Escherichia coli xylF, D-xylose-binding periplasmic protein [P37387]

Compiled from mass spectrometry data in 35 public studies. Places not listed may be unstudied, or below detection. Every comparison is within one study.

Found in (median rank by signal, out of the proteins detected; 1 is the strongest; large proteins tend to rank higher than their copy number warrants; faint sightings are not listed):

cultured cells [no. 1100 of 1900 (28 studies, middle half 810 to 1100)]
biofilm [no. 1100 of 2100 (2 studies, 800 to 1400)]
cultured cells (Escherichia coli with Escherichia phage hildybeyeler) [no. 1400 of 2400 (1 study)]

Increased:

Escherichia coli clinical strain MS14387 cells; human serum vs RPMI medium, 2 h: 1.5x (n=6)
Escherichia coli K-12 MG1655 cells grown in Gutnick minimal medium and nitrogen-starved for 24 h; hfq deletion vs wild type: 1.8x (n=3)
Escherichia coli K-12 MG1655 cultures; 5x rnpA49 amplification vs rnpA49 parent, both at 30 C: 1.6x (n=2)
Escherichia coli K-12 MG1655 cultures; 5x rnpA49 amplification vs rnpA49 parent, both at 40 C: 1.5x (n=2)
engineered formatotrophic Escherichia coli K4 strains; evolved K4Me1 vs K4e parental strain: 4.3x (n=3)
engineered formatotrophic Escherichia coli K4 strains; evolved K4Me2 vs K4e parental strain: 2.6x (n=3)

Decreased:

Escherichia coli W3110 Δrha cells carrying a rhamnose-inducible expression vector, grown in LB; periplasmic hGH production (Hbp signal peptide) vs empty vector: quantified only in empty vector (n=3)
Escherichia coli W3110 Δrha cells carrying a rhamnose-inducible expression vector, grown in LB; periplasmic hGH production (OmpA signal peptide) vs empty vector: quantified only in empty vector (n=3)
Escherichia coli W3110 Δrha cells carrying a rhamnose-inducible expression vector, grown in LB; periplasmic hGH production (PhoA signal peptide) vs empty vector: quantified only in empty vector (n=3)
Escherichia coli K-12 cells growing in LB; 90 min outgrowth vs stationary phase (0 min): 3.4x (n=2)
Escherichia coli K-12 cultures; reduced CM-AMP1 (sub-lethal) vs untreated: 4.1x (n=5)
Escherichia coli ATCC 25922 grown to early stationary phase in Mueller-Hinton broth; nitroxoline-resistant mutant M1 vs wild type: 19x (n=4)
Escherichia coli ATCC 25922 grown to early stationary phase in Mueller-Hinton broth; nitroxoline-resistant mutant M7 vs wild type: 11x (n=4)
Escherichia coli ATCC 25922 grown to early stationary phase in Mueller-Hinton broth; nitroxoline-resistant mutant M10 vs wild type: quantified only in wild type (n=4)
Escherichia coli K-12 MG1655 cultures; lon E240K suppressor vs rnpA49 parent, both at 30 C: 2.3x (n=2)
Escherichia coli K-12 MG1655 cultures; lon E240K suppressor vs rnpA49 parent, both at 40 C: 2.1x (n=2)
Escherichia coli ATCC 25922 cells grown in LB to early stationary phase; corramycin (0.125x MIC) vs DMSO: 6.2x (n=4)